Title: MZN1.9, Selenoprotein, Rdx type, Arabidopsis thaliana [F4KGA7]

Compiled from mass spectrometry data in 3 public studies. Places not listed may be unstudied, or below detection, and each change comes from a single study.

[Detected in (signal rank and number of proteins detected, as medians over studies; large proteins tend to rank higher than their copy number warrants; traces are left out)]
• whole plant	no. 3400 of 10000 (1 study)
• seed	no. 2900 of 7800 (1 study)

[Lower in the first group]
• Cvi-0 vs Col-0, imbibed seeds, polysomal fraction [seeds of Arabidopsis thaliana accession Cvi-0 vs seeds of Arabidopsis thaliana accession Col-0]: 3.8× (n=3)